# Sugars and organic acids in benign human prostate tissue adjacent to prostate cancer (negative mode)

Benign prostate tissue from next to prostate cancers was extracted, and its aqueous fraction was analysed in negative ion mode by targeted HILIC triple-quadrupole mass spectrometry. This small set covers free sugars, pyruvate, citrate and a few other organic acids. The normal prostate secretes large amounts of citrate into seminal fluid.

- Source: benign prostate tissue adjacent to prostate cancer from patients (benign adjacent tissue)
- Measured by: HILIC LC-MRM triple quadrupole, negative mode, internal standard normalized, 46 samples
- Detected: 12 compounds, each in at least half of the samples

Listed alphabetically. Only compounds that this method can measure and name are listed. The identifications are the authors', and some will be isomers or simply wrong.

- Carbamoyl phosphate
- Citric acid
- Dihomo-gamma-linolenic acid
- Geranyl diphosphate
- Gluconic acid
- Glucose or Fructose
- Hydroxyglutaric acid
- Mannose
- Methylmalonic acid
- N-Acetylserine
- Pyruvic acid
- Ribose

Glucose and fructose are not told apart by this method and are reported together. Citrate is a characteristic product of benign prostate epithelium. Geranyl diphosphate is an intermediate of the mevalonate pathway that leads to cholesterol.